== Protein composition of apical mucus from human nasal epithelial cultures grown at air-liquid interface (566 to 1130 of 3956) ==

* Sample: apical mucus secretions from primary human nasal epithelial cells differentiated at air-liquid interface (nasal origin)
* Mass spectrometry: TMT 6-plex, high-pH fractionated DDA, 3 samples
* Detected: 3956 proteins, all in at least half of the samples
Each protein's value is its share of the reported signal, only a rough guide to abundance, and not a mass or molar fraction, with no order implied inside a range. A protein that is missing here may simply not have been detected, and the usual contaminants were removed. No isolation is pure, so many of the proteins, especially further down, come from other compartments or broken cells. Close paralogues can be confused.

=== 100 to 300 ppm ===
Ubiquitin-ribosomal protein eS31 fusion protein (A0A3Q1LU30); A2ML1: usual location: secreted; ACLY: usual location: cytoplasm and cytosol; ACOT1: usual location: cytoplasm and cytosol; ACTR1A: usual location: cytoplasm and cytoskeleton; ACTR1B: usual location: cytoplasm and cytoskeleton; ADAM10: usual location: cell membrane and Golgi; AGR2: usual location: secreted and endoplasmic reticulum; ALDH9A1: usual location: cytoplasm and cytosol; ANXA8; ANXA8L1; AP1B1: usual location: Golgi and cytoplasmic vesicle; AP2A1: usual location: cell membrane and membrane; APEH: usual location: cytoplasm; APOE: usual location: secreted and extracellular space.
APRT: usual location: cytoplasm; ARCN1: usual location: cytoplasm and Golgi; ARF4: usual location: Golgi and membrane; ARHGDIB: usual location: cytoplasm and cytosol; ARPC3: usual location: cytoplasm and cytoskeleton; ARPC4: usual location: cytoplasm and cytoskeleton; ARSA: usual location: endoplasmic reticulum and lysosome; ATP2A2: usual location: endoplasmic reticulum and sarcoplasmic reticulum membrane; ATP6V1A: usual location: cytoplasm and cytosol; ATP8B1: usual location: cell membrane and apical cell membrane; AZGP1: usual location: secreted; B4GALT4: usual location: Golgi and secreted; B4GALT5: usual location: Golgi; BLVRB: usual location: cytoplasm; BMP1: usual location: Golgi and secreted.
BROX: usual location: nucleus; BZW1; C1R: usual location: secreted and cell surface; C1RL: usual location: secreted; C2: usual location: secreted and cell surface; C6orf132; CALD1: usual location: cytoplasm and cytoskeleton; CALU: usual location: endoplasmic reticulum and Golgi; CANX: usual location: endoplasmic reticulum and mitochondrion; CAPN5; CAPZA1: usual location: cytoplasm and cytoskeleton; CCT3: usual location: cytoplasm; CCT6A: usual location: cytoplasm; CD47: usual location: cell membrane; CDC37: usual location: cytoplasm.
CDH3: usual location: cell membrane; CDK14: usual location: cell membrane and cytoplasm; CDK16: usual location: cytoplasm and cytoplasmic vesicle; CDK17; CDK2: usual location: cytoplasm and cytoskeleton; CDK5: usual location: cytoplasm and nucleus; CDK6: usual location: cytoplasm and nucleus; CDK9: usual location: nucleus and cytoplasm; CEL: usual location: secreted; CFI: usual location: secreted and extracellular space; CKAP4: usual location: endoplasmic reticulum and cell membrane; CKB: usual location: cytoplasm and cytosol; CKMT1A: usual location: mitochondrion; CNN2; COL7A1: usual location: secreted and extracellular space.
COMT: usual location: cytoplasm and cell membrane; COPB1: usual location: cytoplasm and Golgi; COPG1: usual location: cytoplasm and Golgi; CORO1B: usual location: cytoplasm and cytoskeleton; CORO1C: usual location: cell membrane and cell projection; CPPED1: usual location: cytoplasm; CRK: usual location: cytoplasm and cell membrane; CS: usual location: mitochondrion; CSK: usual location: cytoplasm and cell membrane; CST6: usual location: secreted; CTBS: usual location: lysosome; CTNNA1: usual location: cytoplasm and cytoskeleton; CTSZ: usual location: lysosome; DARS1: usual location: cytoplasm and cytosol; DCTN1: usual location: cytoplasm and cytoskeleton.
DDAH1; DDB1: usual location: cytoplasm and nucleus; DDX1: usual location: nucleus and cytoplasm; DDX39B: usual location: nucleus and cytoplasm; DIP2B: usual location: cell projection and dendrite; DNAJC3: usual location: endoplasmic reticulum; DNASE2: usual location: lysosome; DNM2: usual location: cytoplasm and cytoskeleton; ECH1: usual location: mitochondrion and peroxisome; EEA1: usual location: cytoplasm and early endosome membrane; EEF1B2; EEF1D: usual location: nucleus; EFHD2: usual location: membrane raft; EIF3B: usual location: cytoplasm and stress granule; EIF4A3: usual location: nucleus and cytoplasm.
EIF4B; EIF4G1: usual location: cytoplasm and nucleus; EIF5A: usual location: cytoplasm and nucleus; ENO2: usual location: cytoplasm and cell membrane; ENPP4: usual location: cell membrane; EPHX1: usual location: microsome membrane and endoplasmic reticulum; ERAP1: usual location: endoplasmic reticulum; ERO1A: usual location: endoplasmic reticulum and Golgi; ETFA: usual location: mitochondrion; ETFB: usual location: mitochondrion; F11R: usual location: cell junction and tight junction; FAT1: usual location: cell membrane and nucleus; FDPS: usual location: cytoplasm; FGFBP1: usual location: secreted and extracellular space; FGFR2: usual location: cell membrane and Golgi.
FGFR3: usual location: cell membrane and cytoplasmic vesicle; FKBP4: usual location: cytoplasm and cytosol; FLOT1: usual location: cell membrane and endosome; FRK: usual location: cytoplasm and nucleus; FTL: usual location: cytoplasmic vesicle and autophagosome; GALNS: usual location: lysosome; GALNT1: usual location: Golgi and secreted; GALNT5: usual location: Golgi; GBA1: usual location: lysosome; GBP1: usual location: cytoplasmic vesicle membrane and Golgi; GCLC; GCN1: usual location: cytoplasm; GFPT1; GFUS; GGCT.
GGH: usual location: secreted and extracellular space; GIPC1: usual location: cytoplasm and membrane; GLA: usual location: lysosome; GLG1: usual location: Golgi and cytoplasm; GLOD4: usual location: mitochondrion; GLUD1: usual location: mitochondrion and endoplasmic reticulum; GPD1L: usual location: cytoplasm; GRB2: usual location: nucleus and cytoplasm; GSPT1; GSTA1: usual location: cytoplasm; GSTO1: usual location: cytoplasm and cytosol; HADHB: usual location: mitochondrion and endoplasmic reticulum; HMGA1: usual location: nucleus and chromosome; HNRNPL: usual location: nucleus and nucleoplasm; HNRNPUL2: usual location: nucleus.
HRAS: usual location: cell membrane and Golgi; HSD17B4: usual location: peroxisome; HSPH1: usual location: cytoplasm; IDH2: usual location: mitochondrion; IL1RAP: usual location: cell membrane and secreted; IL1RN: usual location: secreted and cytoplasm; ILF2: usual location: nucleus and nucleolus; IMMT: usual location: mitochondrion; INHBA: usual location: secreted; IQGAP2; ITCH: usual location: cell membrane and cytoplasm; KLK13: usual location: secreted; LAMB2: usual location: secreted and extracellular space; LGALS7: usual location: cytoplasm and nucleus; LGALS8: usual location: cytoplasmic vesicle and cytoplasm.
LIMA1: usual location: cytoplasm and cell junction; LOC533307; LOXL4: usual location: secreted and extracellular space; MACF1: usual location: cytoplasm and cytoskeleton; MAN1C1: usual location: Golgi; MAN2A1: usual location: Golgi; MAP4: usual location: cytoplasm and cytoskeleton; MBTPS1: usual location: endoplasmic reticulum and Golgi; MX1: usual location: cytoplasm and endoplasmic reticulum; MXRA5: usual location: secreted; MYO5B: usual location: cytoplasm; NAGK; NAGLU: usual location: lysosome; NANS; NARS1: usual location: cytoplasm.
NOMO1: usual location: endoplasmic reticulum; NRAS: usual location: cell membrane and Golgi; NSF: usual location: cytoplasm; PABPC4: usual location: cytoplasm; PAFAH1B1: usual location: cytoplasm and cytoskeleton; PALS1: usual location: Golgi and cell membrane; PCBP1: usual location: nucleus and cytoplasm; PCBP2: usual location: nucleus and cytoplasm; PDXK: usual location: cytoplasm and cytosol; PFKL: usual location: cytoplasm; PGM2L1: usual location: cytoplasm and cytosol; PHPT1: usual location: cytoplasm; PITPNA: usual location: cytoplasm and nucleus; PLCB3: usual location: cytoplasm and membrane; PLOD1: usual location: rough endoplasmic reticulum membrane.
PLOD2: usual location: rough endoplasmic reticulum membrane; PLOD3: usual location: rough endoplasmic reticulum and endoplasmic reticulum; PML: usual location: nucleus and nucleoplasm; POSTN: usual location: Golgi and secreted; PPIC: usual location: cytoplasm; PPP2CB: usual location: cytoplasm and nucleus; PRKACA: usual location: cytoplasm and cell membrane; PRKAR2A: usual location: cytoplasm and cell membrane; PRKCD: usual location: cytoplasm and perinuclear region; PRKDC: usual location: nucleus and nucleolus; PROM2: usual location: apical cell membrane and basolateral cell membrane; PSMA2: usual location: cytoplasm and nucleus; PSMB10: usual location: cytoplasm and nucleus; PSMB5: usual location: cytoplasm and nucleus; PSMC1: usual location: cytoplasm and nucleus.
PSMC2: usual location: cytoplasm; PSMD11: usual location: nucleus and cytoplasm; PSMD13; PSMD14; PSMD2; PTBP1: usual location: nucleus; PTGFRN: usual location: endoplasmic reticulum and Golgi; PTGR1: usual location: cytoplasm; PTPA: usual location: cytoplasm and nucleus; PTPRK: usual location: cell junction and adherens junction; PTPRS: usual location: cell membrane and cell projection; QARS1: usual location: cytoplasm and cytosol; RAB25: usual location: cell membrane and cytoplasmic vesicle; RAB27B: usual location: membrane and late endosome; RAB5A: usual location: cell membrane and early endosome membrane.
RAB6A: usual location: Golgi and cytoplasmic vesicle; RAD23B: usual location: nucleus and cytoplasm; RAI14: usual location: cytoplasm and cytoskeleton; RALB: usual location: cell membrane and midbody; RARS1: usual location: cytoplasm and cytosol; RCN1: usual location: endoplasmic reticulum; REEP5: usual location: endoplasmic reticulum and sarcoplasmic reticulum membrane; RHPN2: usual location: cytoplasm and perinuclear region; RP2: usual location: cell membrane and cell projection; RPL10A: usual location: cytoplasm; RPL21: usual location: cytoplasm and cytosol; RPL35A: usual location: cytoplasm; RPL5: usual location: cytoplasm and nucleus; RPL7A: usual location: cytoplasm; RPLP0: usual location: nucleus and cytoplasm.
RPN1: usual location: endoplasmic reticulum and melanosome; RPS15A: usual location: cytoplasm and nucleus; RPS16: usual location: cytoplasm and nucleus; RPS2: usual location: cytoplasm and nucleus; RPS3A: usual location: cytoplasm and nucleus; RPS8: usual location: cytoplasm and membrane; RRAS: usual location: cell membrane; RRAS2: usual location: cell membrane and Golgi; SAA1: usual location: secreted; SAA2: usual location: secreted; SARG: usual location: cytoplasm; SCEL: usual location: cytoplasm and membrane; SCPEP1: usual location: secreted; SEC31A: usual location: cytoplasm and cytoplasmic vesicle; SEMA4B: usual location: membrane.
SEMA7A: usual location: cell membrane; SERPINB13: usual location: cytoplasm; SERPINB7: usual location: cytoplasm; SERPINE2: usual location: secreted and extracellular space; SH3BP4: usual location: membrane and clathrin-coated pit; SIRPA: usual location: membrane; SLC25A24: usual location: mitochondrion; SLC25A3: usual location: mitochondrion; SQOR: usual location: mitochondrion; SRC: usual location: cell membrane and mitochondrion; ST13: usual location: cytoplasm; STAT1: usual location: cytoplasm and nucleus; STK10: usual location: cell membrane; STX3: usual location: apical cell membrane and nucleus; SULF2: usual location: endoplasmic reticulum and Golgi.
TAGLN: usual location: cytoplasm; TAOK3: usual location: cytoplasm and cell membrane; TBC1D10A: usual location: cell projection and microvillus; TCN1: usual location: secreted; TJP2: usual location: cell junction and adherens junction; TNFSF10: usual location: cell membrane and secreted; TNKS1BP1: usual location: nucleus and cytoplasm; TRIM28: usual location: nucleus; TRIP10: usual location: cytoplasm and cytoskeleton; TUFM: usual location: mitochondrion; TWF1: usual location: cytoplasm and cytoskeleton; UBA6; UBE2N: usual location: nucleus and cytoplasm; UBE2V1: usual location: nucleus; UBE2V2.
UBL3: usual location: cell membrane; UGGT1: usual location: endoplasmic reticulum; USO1: usual location: cytoplasm and cytosol; USP14: usual location: cytoplasm and cell membrane; USP5: usual location: cytoplasm and stress granule; VAPA: usual location: endoplasmic reticulum and cell membrane; VARS1; VPS4A: usual location: late endosome membrane and midbody; VWA5A; WARS1: usual location: cytoplasm; XPNPEP1: usual location: cytoplasm and cytosol.

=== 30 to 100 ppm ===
ABCE1: usual location: cytoplasm and mitochondrion; ABI3BP: usual location: secreted; ACADVL: usual location: mitochondrion; ACO1: usual location: cytoplasm and cytosol; ACSL1: usual location: mitochondrion and peroxisome; ACSL4: usual location: mitochondrion and peroxisome; ACSS2: usual location: cytoplasm and cytosol; ADA: usual location: cell membrane and cell junction; ADGRF1: usual location: cell membrane and secreted; ADGRG6: usual location: cell membrane; ADK: usual location: nucleus and cytoplasm.
AFDN: usual location: cell junction and adherens junction; AGA: usual location: lysosome; AGL: usual location: cytoplasm; AHCYL1: usual location: endoplasmic reticulum and cytoplasm; AHCYL2: usual location: cytoplasm and microsome; AHNAK2: usual location: nucleus; AHSA1: usual location: cytoplasm and cytosol; AK3: usual location: mitochondrion; ALOX15B: usual location: nucleus and cytoplasm; AMY1B: usual location: secreted; ANXA7.
AP2A2: usual location: cell membrane and membrane; AP3B1: usual location: cytoplasmic vesicle and clathrin-coated vesicle membrane; ARF5: usual location: Golgi and cytoplasm; ARF6: usual location: cytoplasm and cytosol; ARHGAP1: usual location: cytoplasm; ARHGAP18: usual location: cytoplasm; ARPC5: usual location: cytoplasm and cytoskeleton; ARRDC1: usual location: cell membrane; ASRGL1: usual location: cytoplasm; ATIC: usual location: cytoplasm and cytosol; ATP5F1C: usual location: mitochondrion.
B3GNT3: usual location: Golgi; BCAP31: usual location: endoplasmic reticulum; BLVRA: usual location: cytoplasm and cytosol; BPGM; BPNT1; BSG: usual location: melanosome and cell membrane; CAB39L; CACYBP: usual location: nucleus and cytoplasm; CAPN13; CAPZA2; CARS1: usual location: cytoplasm.
CBR3: usual location: cytoplasm; CC2D1A: usual location: cytoplasm and nucleus; CDC42BPB: usual location: cytoplasm and cell membrane; CDH6: usual location: cell membrane; CHMP4C: usual location: cytoplasm and cytosol; CLIC3: usual location: nucleus and membrane; CLINT1: usual location: cytoplasm and perinuclear region; CLIP1: usual location: cytoplasm and cytoskeleton; CLTB: usual location: cytoplasmic vesicle membrane and membrane; CNN3; COPS6: usual location: nucleus and cytoplasm.
CPA4: usual location: secreted; CSNK1A1: usual location: cytoplasm and cytoskeleton; CTNND1: usual location: cell junction and adherens junction; CXCL1: usual location: secreted; DBI: usual location: endoplasmic reticulum and Golgi; DBNL: usual location: cytoplasm and cytoskeleton; DDAH2: usual location: cytoplasm and mitochondrion; DDOST: usual location: endoplasmic reticulum; DDT: usual location: cytoplasm; DDX17: usual location: nucleus and nucleolus; DDX3X: usual location: cell membrane and nucleus.
DDX3Y: usual location: cytoplasm and nucleus; DIAPH1: usual location: cell membrane and cell projection; DLST: usual location: mitochondrion and nucleus; DNAJB1: usual location: cytoplasm and nucleus; DNAJB11: usual location: endoplasmic reticulum; DOCK9: usual location: endomembrane system; ECHS1: usual location: mitochondrion; ECM1: usual location: secreted and extracellular space; EFNA1: usual location: cell membrane and secreted; EIF2S1: usual location: cytoplasm and stress granule; EIF3C: usual location: cytoplasm.
ELOB: usual location: nucleus; ERP29: usual location: endoplasmic reticulum and melanosome; ESD: usual location: cytoplasm and cytoplasmic vesicle; FLOT2: usual location: cell membrane and membrane; FUBP1: usual location: nucleus; Ig-like domain-containing protein (G3N0V0); GALE; GALNT3: usual location: Golgi; GART; GBE1; GBP2: usual location: cytoplasmic vesicle membrane and Golgi.
GDA; GNA15; GORASP2: usual location: Golgi and endoplasmic reticulum; GPX4: usual location: mitochondrion and cytoplasm; GRN: usual location: secreted and lysosome; GSPT2: usual location: cytoplasm; HAPLN3: usual location: secreted and extracellular space; HARS1: usual location: cytoplasm; HDLBP: usual location: cytoplasm and nucleus; HINT1: usual location: cytoplasm and nucleus; HLA-A: usual location: cell membrane and endoplasmic reticulum.
HLA-C: usual location: cell membrane and endoplasmic reticulum; HMGA1; HNRNPA3: usual location: nucleus; HNRNPAB: usual location: nucleus and cytoplasm; HNRNPF: usual location: nucleus and nucleoplasm; HNRNPH1: usual location: nucleus and nucleoplasm; HNRNPH2: usual location: nucleus and nucleoplasm; HNRNPR: usual location: nucleus and microsome; HUWE1: usual location: cytoplasm and nucleus; IARS1: usual location: cytoplasm and cytosol; IDE: usual location: cytoplasm and cytosol.
IDH3A: usual location: mitochondrion; IDUA: usual location: lysosome; IGF2R: usual location: Golgi and endosome membrane; IGFBP5: usual location: secreted and cytoplasm; IL18: usual location: cytoplasm and cytosol; IL1R1: usual location: membrane and cell membrane; IL6ST: usual location: cell membrane and secreted; IMPDH2: usual location: cytoplasm and nucleus; ISG15: usual location: cytoplasm and secreted; IST1: usual location: cytoplasmic vesicle and cytoplasm; ITGAV: usual location: cell membrane and cell junction.
KARS1: usual location: cytoplasm and cytosol; KHSRP: usual location: nucleus and cytoplasm; LARS1: usual location: cytoplasm; LDLR: usual location: cell membrane and membrane; LGALS9: usual location: cytoplasm and nucleus; LMAN1: usual location: endoplasmic reticulum and Golgi; LMNB1: usual location: nucleus; LMO7; LOX: usual location: secreted and extracellular space; LRP1: usual location: cell membrane and membrane; LRP11: usual location: membrane.
LRPPRC: usual location: mitochondrion and nucleus; LYPLA2: usual location: cytoplasm; MACROH2A2: usual location: nucleus and chromosome; MAN1A1: usual location: Golgi; MAN2B2: usual location: secreted; MAP2K2: usual location: cytoplasm and membrane; MAPK1: usual location: cytoplasm and cytoskeleton; MARS1: usual location: cytoplasm and cytosol; ME1: usual location: cytoplasm; MELTF: usual location: cell membrane; MFGE8: usual location: membrane and secreted.
MGAT1: usual location: Golgi and cytoplasm; MINPP1: usual location: endoplasmic reticulum and secreted; MMP13: usual location: secreted and extracellular space; MMP14: usual location: cell membrane and melanosome; MTAP: usual location: cytoplasm and nucleus; MYO5C; NAA15: usual location: cytoplasm and nucleus; NAGA: usual location: lysosome; NCSTN: usual location: membrane and cytoplasmic vesicle membrane; NEU1: usual location: lysosome and cell membrane; NF2: usual location: cell projection and filopodium membrane.
NIBAN1: usual location: cytoplasm and membrane; NONO: usual location: nucleus and nucleolus; NRP1: usual location: secreted and mitochondrion; NSFL1C: usual location: nucleus and Golgi; NTN4: usual location: secreted and extracellular space; NUCKS1: usual location: nucleus and chromosome; NUDC: usual location: cytoplasm and cytoskeleton; NUDT5: usual location: nucleus; NUTF2: usual location: cytoplasm and cytosol; OTUB1: usual location: cytoplasm; PA2G4: usual location: cytoplasm and nucleus.
PACSIN3: usual location: cytoplasm and cell membrane; PAK2: usual location: cytoplasm and nucleus; PATJ: usual location: cell junction and tight junction; PCDH1: usual location: cell junction and cell membrane; PDIA6: usual location: endoplasmic reticulum and cell membrane; PDLIM5: usual location: postsynaptic density and presynapse; PFN2: usual location: cytoplasm and cytoskeleton; PGM3; PHB1: usual location: mitochondrion and nucleus; PHB2: usual location: mitochondrion and cytoplasm; PICALM: usual location: cell membrane and membrane.
PIP4K2C: usual location: endoplasmic reticulum and cytoplasm; PITPNB: usual location: Golgi and endoplasmic reticulum; PLBD2: usual location: lysosome; PLTP: usual location: secreted and nucleus; PLXNB2: usual location: cell membrane; PMM2: usual location: cytoplasm; PNP: usual location: cytoplasm; PPP1CA: usual location: cytoplasm and nucleus; PPP1CB: usual location: cytoplasm and nucleus; PPP1R7: usual location: nucleus; PRMT1: usual location: nucleus and nucleoplasm.
PSMB8: usual location: cytoplasm and nucleus; PSMB9: usual location: cytoplasm and nucleus; PSMC3: usual location: cytoplasm and nucleus; PSMC6: usual location: cytoplasm and nucleus; PSMD1; PSMD12; PSMD5; PSMD6; PTPN11: usual location: cytoplasm and nucleus; PTPRF: usual location: membrane; PUF60: usual location: nucleus.
RAB12: usual location: recycling endosome membrane and lysosome; RAB2B: usual location: cell membrane and endoplasmic reticulum; RAB37: usual location: cytoplasmic vesicle and cell projection; RAB43: usual location: cytoplasmic vesicle and phagosome; RAB4A: usual location: membrane and cytoplasm; RAB4B: usual location: cell membrane and early endosome membrane; RABGGTA; RBMX: usual location: nucleus; RHOB: usual location: late endosome membrane and cell membrane; RNH1: usual location: cytoplasm and nucleus; RO60: usual location: cytoplasm.
RPL10: usual location: cytoplasm; RPL11: usual location: nucleus and nucleolus; RPL12: usual location: cytoplasm; RPL13: usual location: cytoplasm; RPL13A: usual location: cytoplasm; RPL15: usual location: cytoplasm; RPL17: usual location: cytoplasm; RPL18A: usual location: cytoplasm; RPL23A: usual location: cytoplasm and nucleus; RPL27: usual location: cytoplasm and cytosol; RPL28: usual location: cytoplasm.
RPL8: usual location: cytoplasm; RPS11: usual location: cytoplasm and nucleus; RPS13: usual location: cytoplasm and nucleus; RPS18: usual location: cytoplasm; RPS20: usual location: cytoplasm; RPS25: usual location: cytoplasm; RPS4Y1; RPS5: usual location: cytoplasm and nucleus; RTN3: usual location: endoplasmic reticulum and Golgi; RUVBL2: usual location: nucleus and nucleoplasm; S100A14: usual location: cytoplasm.
S100A16: usual location: nucleus and nucleolus; SARS1: usual location: cytoplasm and nucleus; SBDS: usual location: cytoplasm and nucleus; SCARB2: usual location: lysosome; SCIN: usual location: cytoplasm and cytoskeleton; SCP2: usual location: peroxisome and cytoplasm; SDC4: usual location: membrane and secreted; SEC14L2: usual location: cytoplasm and nucleus; SEMA3F: usual location: secreted; SEPTIN7: usual location: cytoplasm and chromosome; SERPINB8: usual location: cytoplasm.
SERPINB9: usual location: cytoplasm; SERPINH1: usual location: endoplasmic reticulum; SFPQ: usual location: nucleus and cytoplasm; SH3BGRL: usual location: cytoplasm and cytosol; SLC3A2: usual location: apical cell membrane and cell membrane; SLPI: usual location: secreted; SMIM22: usual location: membrane and late endosome; SMPDL3B: usual location: secreted and cell membrane; SNAP23: usual location: cell membrane and synapse; SNX1: usual location: endosome membrane and Golgi; SNX2: usual location: early endosome membrane and cell projection.
SNX3: usual location: early endosome and cytoplasmic vesicle; SNX6: usual location: early endosome and early endosome membrane; SP100: usual location: nucleus and pml body; SPON2: usual location: secreted and extracellular space; SRI: usual location: cytoplasm and sarcoplasmic reticulum membrane; SRSF1: usual location: cytoplasm and nucleus; SSH3: usual location: cytoplasm and cytoskeleton; ST14: usual location: membrane; STK25: usual location: cytoplasm and Golgi; STMN1: usual location: cytoplasm and cytoskeleton; TBCA: usual location: cytoplasm and cytoskeleton.
TGOLN2: usual location: cell membrane and Golgi; TIMP1: usual location: secreted; TJP1: usual location: cell membrane and cell junction; TLR2: usual location: membrane and cytoplasmic vesicle; TMED10: usual location: endoplasmic reticulum and Golgi; TMEM132A: usual location: Golgi and endoplasmic reticulum; TMOD3: usual location: cytoplasm and cytoskeleton; TMPRSS2: usual location: cell membrane and secreted; TRIM29: usual location: cytoplasm and lysosome; UBA2: usual location: cytoplasm and nucleus; UBE2L3: usual location: nucleus and cytoplasm.
UBR4: usual location: cytoplasm and cytoskeleton; UGDH; UQCRC2: usual location: mitochondrion; VAT1: usual location: cytoplasm and mitochondrion; VPS26A: usual location: cytoplasm and endosome membrane; VPS35: usual location: cytoplasm and membrane; WASF2: usual location: cytoplasm and cytoskeleton; XPO1: usual location: cytoplasm and nucleus; ZNF185: usual location: cytoplasm and cytoskeleton.